Title: psaD Photosystem I subunit PsaD, Glycine max

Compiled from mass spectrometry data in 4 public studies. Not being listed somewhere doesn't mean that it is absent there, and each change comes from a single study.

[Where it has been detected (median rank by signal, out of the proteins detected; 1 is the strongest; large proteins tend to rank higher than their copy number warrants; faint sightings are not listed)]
leaf (Glycine max with Tetranychus urticae): no. 10 of 840 (1 study)
leaf: no. 50 of 1800 (3 studies, 9 to 70)
root: no. 1600 of 5500 (1 study)